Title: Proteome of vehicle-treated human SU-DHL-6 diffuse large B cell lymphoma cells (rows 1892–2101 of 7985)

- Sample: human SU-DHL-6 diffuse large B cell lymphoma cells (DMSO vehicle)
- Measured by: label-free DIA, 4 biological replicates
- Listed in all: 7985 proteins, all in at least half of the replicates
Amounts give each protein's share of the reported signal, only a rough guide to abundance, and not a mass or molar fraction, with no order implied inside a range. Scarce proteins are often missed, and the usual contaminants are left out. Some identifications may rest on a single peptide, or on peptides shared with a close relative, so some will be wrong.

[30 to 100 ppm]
- ABI1
- ACSF2
- AP1M1
- APOL3
- AQR
- ARFGAP2
- ARHGEF1
- ARHGEF6
- ARL3
- ASCC3
- ATAD2B
- ATP5MJ
- ATP6V0D1
- ATRX
- BAHCC1
- BCL7B
- BRD4
- CAMK2G
- CD2AP
- CDC73
- CERS2
- CHMP2A
- CHTF18
- CKAP4
- CLPB
- CMAS
- CNPY3
- COA7
- COPE
- CPNE1
- CPSF3
- CROT
- CSTF2
- CYBC1
- DBI
- DDB2
- DDX3Y
- DERA
- DHX8
- DNAJC11
- DNAJC5
- DOCK2
- DRAP1
- DYNLT1
- EDC3
- EHD4
- EIF2B5
- ERAP1
- FAM120A
- FLII
- FTL
- FTSJ3
- GAPVD1
- GATD3
- GBF1
- GGA2
- GNAI3
- GOT1
- GPX4
- GRWD1
- GSPT2
- GSTM2
- HACD3
- HEATR1
- HIP1R
- HM13
- HPS4
- HSD17B12
- HTATSF1
- IDI1
- IFIT5
- IGBP1
- IL7R
- INPP5D
- IRAK4
- IRF3
- IRGQ
- ITGB1
- IVD
- JPT2
- KGD4
- KIF15
- KIF4A
- KPNA4
- KTI12
- LANCL1
- LARP7
- LARS1
- LIG1
- LSM12
- MAGED2
- METAP2
- MPHOSPH10
- MPI
- MPP1
- MRPL15
- MRPL39
- MRPS11
- MRPS15
- MRPS31
- MSI2
- NAPRT
- NCLN
- NDUFA12
- NDUFS1
- NDUFS3
- NDUFS6
- NFS1
- NOC2L
- NOP14
- NRAS
- NRGN
- NUDT11
- NUP153
- OGDH
- OGT
- OSBP
- OSGEP
- PAG1
- PAPSS1
- PASK
- PDCD6
- PDCL3
- PDE12
- PDPR
- PIK3CD
- PIN4
- PINX1
- PLCG2
- PMM2
- PMVK
- POLR1C
- PPAN
- PPME1
- PPP2R5D
- PPP3CA
- PRPF38A
- PSMF1
- PTCD3
- PTDSS1
- PUM3
- PWP2
- PYGB
- QDPR
- RAD21
- RBM12
- RBM15
- RDX
- REXO2
- RHEB
- RHOG
- RIDA
- RIOK1
- RPS6KA3
- S100A13
- SBF1
- SCAF11
- SDHB
- SEC11A
- SEC63
- SIN3A
- SLC25A13
- SLC25A24
- SLC7A1
- SLK
- SLU7
- SNUPN
- SORD
- SPAG5
- SPAG9
- SRPK1
- STK10
- STT3B
- STX2
- STX3
- STX7
- SWAP70
- SYMPK
- SYNRG
- TAB1
- TBCE
- TBL1XR1
- TEX10
- THG1L
- THOC2
- THOP1
- TIA1
- TOR1B
- TRAM1
- TRMT10C
- TRMT61A
- TTC9C
- TTK
- TUBB6
- UAP1
- UBQLN2
- UBQLN4
- UBR7
- USP10
- UTP3
- VPS18
- VPS26A
- WASF1
- WDHD1
- WDR77
- WNK1
- ZC3H7A
- ZFR
- ZMPSTE24
- ZNF22